PC 42:0

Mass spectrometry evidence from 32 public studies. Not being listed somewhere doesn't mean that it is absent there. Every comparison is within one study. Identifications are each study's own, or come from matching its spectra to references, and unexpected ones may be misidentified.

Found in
blood serum (Homo sapiens): 4 studies
liver (Mus musculus): 4 studies
blood plasma (Homo sapiens): 3 studies
basal ganglia (Mus musculus): 2 studies
cerebellum (Mus musculus): 2 studies
medulla (Mus musculus): 2 studies
midbrain (Mus musculus): 2 studies
pons (Mus musculus): 2 studies
thalamus (Mus musculus): 2 studies
blood plasma (Mus musculus): 2 studies
blood serum (Rattus norvegicus): 2 studies
blood serum (Bos taurus): 1 study
urine (Homo sapiens): 1 study
K562 cells (Homo sapiens): 1 study
BT-549 cells (Homo sapiens): 1 study
22Rv1 cells (Homo sapiens): 1 study
induced pluripotent stem cells (Homo sapiens): 1 study
pluripotent stem cells (Homo sapiens): 1 study
definitive endoderm (Homo sapiens): 1 study
anterior foregut endoderm (Homo sapiens): 1 study
lung progenitor cells (Homo sapiens): 1 study
HEK293T cells (Homo sapiens): 1 study
HCT116 spheroids (Homo sapiens): 1 study
HT-29 spheroids (Homo sapiens): 1 study
MIA PaCa-2 cells (Homo sapiens): 1 study
blood (Homo sapiens): 1 study
foreskin fibroblasts (Homo sapiens): 1 study
foreskin fibroblasts (Homo sapiens with Human betaherpesvirus 5): 1 study
blood serum (Mus musculus): 1 study
sciatic nerve (Mus musculus): 1 study
epididymal adipose tissue (Mus musculus): 1 study
cerebral cortex (Mus musculus): 1 study
skeletal muscle (Mus musculus): 1 study
kidney (Mus musculus): 1 study
hypothalamus (Mus musculus): 1 study
olfactory bulb (Mus musculus): 1 study
brain (Mus musculus): 1 study
blood serum (Oncorhynchus mykiss): 1 study
blood plasma (Rattus norvegicus): 1 study

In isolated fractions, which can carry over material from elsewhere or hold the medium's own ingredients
endometrial mesenchymal stem cells, culture medium (Homo sapiens): 1 study

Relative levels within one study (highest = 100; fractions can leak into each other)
Mus musculus: medulla 100, pons 68, thalamus 33, cerebellum 30, down to hippocampus 1

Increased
plasma of mice bearing WM3000 human melanoma xenografts; LCT-MCT ketogenic diet vs control diet: 1.7× (n=12)
human foreskin fibroblast (HFF) cells grown to confluence and serum-starved; HCMV infection vs mock infection, 48 h post-infection: 2.6× (n=3)
human foreskin fibroblast (HFF) cells grown to confluence and serum-starved; HCMV infection vs mock infection, 72 h post-infection: 5.6× (n=3)
human foreskin fibroblast (HFF) cells grown to confluence and serum-starved; HCMV infection vs mock infection, 96 h post-infection: 4.9× (n=3)

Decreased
blood serum of rainbow trout; 5% β-glucan diet vs control diet, 6 weeks: 2.1× (n=10)
cerebral cortex of male C57BL/6J mice; aged (112 weeks) vs young (8 weeks): 2.1× (n=5)
human HCT 116 colorectal cancer spheroids; cerulenin (IC50, 48 h) vs control: 3.5× (n=5)
human K562 cells; 1000 nM methotrexate (24 h) vs vehicle: 3.9× (n=10)

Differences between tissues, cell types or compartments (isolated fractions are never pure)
brain regions of 92-week-old wild-type C57BL/6N mice; cerebellum vs cerebral cortex: 8.6× higher (n=16)
brain regions of 92-week-old wild-type C57BL/6N mice; olfactory bulb vs cerebral cortex: 3.3× higher (n=15)